UGT88C3 Malvidin galactosylase UGT88C3 in Oryza sativa [A3BK75]

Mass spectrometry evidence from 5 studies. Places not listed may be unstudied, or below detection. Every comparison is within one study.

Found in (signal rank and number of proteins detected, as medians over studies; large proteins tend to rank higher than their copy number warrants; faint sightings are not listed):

- leaf: no. 2300 of 6800 (4 studies, 460 to 3600)
- shoot (Oryza sativa with Rhizoctonia solani): no. 2100 of 4300 (1 study)
- shoot: no. 2100 of 4300 (1 study)